== eat-17 – Rab GTPase-activating protein eat-17, Caenorhabditis elegans ==

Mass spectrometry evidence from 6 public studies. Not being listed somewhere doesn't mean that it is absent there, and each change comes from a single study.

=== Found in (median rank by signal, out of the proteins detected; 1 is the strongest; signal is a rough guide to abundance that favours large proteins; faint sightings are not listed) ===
* L4 larva  no. 2900 of 6000 (1 study)
* whole organism  no. 3100 of 5300 (1 study)
* young adult  no. 3100 of 5200 (2 studies, 3100 to 3200)
* whole animal  no. 3500 of 6000 (1 study)
* whole body  no. 3400 of 5300 (1 study)

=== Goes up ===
* whole adult C. elegans worms; day 15 vs day 1 of adulthood, wild type: 3.4x (n=4)